# Bos taurus EMILIN3 – Elastin microfibril interfacer 3

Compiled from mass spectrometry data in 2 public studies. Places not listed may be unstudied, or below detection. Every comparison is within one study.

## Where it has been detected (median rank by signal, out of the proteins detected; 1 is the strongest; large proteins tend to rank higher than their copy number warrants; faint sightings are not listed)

• testis [#1700 of 4400 (1 study)]

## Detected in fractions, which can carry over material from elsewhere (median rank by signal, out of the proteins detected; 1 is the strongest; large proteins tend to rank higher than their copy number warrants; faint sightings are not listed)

• oviduct, decellularized extracellular matrix [#400 of 2500 (1 study)]
• ovarian cortex, decellularized extracellular matrix [#500 of 1900 (1 study)]

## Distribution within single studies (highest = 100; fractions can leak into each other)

• oviduct decellularized extracellular matrix 100, ovarian cortex decellularized extracellular matrix 68, endometrium decellularized extracellular matrix 47, ovarian medulla decellularized extracellular matrix 30

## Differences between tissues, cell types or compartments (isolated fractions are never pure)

• endometrium vs oviduct — Bos taurus decellularized extracellular matrix — 2x lower (n=10)
• ovarian cortex vs ovarian medulla — Bos taurus decellularized extracellular matrix — 2.3x higher (n=10)